NUP54 54 kDa nucleoporin in Bos taurus

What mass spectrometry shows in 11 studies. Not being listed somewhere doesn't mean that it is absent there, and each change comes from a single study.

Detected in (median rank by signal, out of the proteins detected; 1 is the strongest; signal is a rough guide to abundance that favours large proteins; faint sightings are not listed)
- sperm [#960 of 2100 (2 studies, 910 to 1000)]
- blastocyst [#1200 of 2200 (2 studies, 730 to 1600)]
- 8-12 cell embryo [#1100 of 1600 (1 study)]
- embryo [#1100 of 1700 (1 study)]
- kidney [#2400 of 5200 (1 study)]
- anterior pituitary [#2100 of 3800 (1 study)]
- arcuate nucleus [#2500 of 4300 (1 study)]
- MDBK cells (Bos taurus with Caprine alphaherpesvirus 1) [#2200 of 3100 (1 study)]
- testis [#3000 of 4400 (1 study)]
- myoblasts [#3300 of 4800 (1 study)]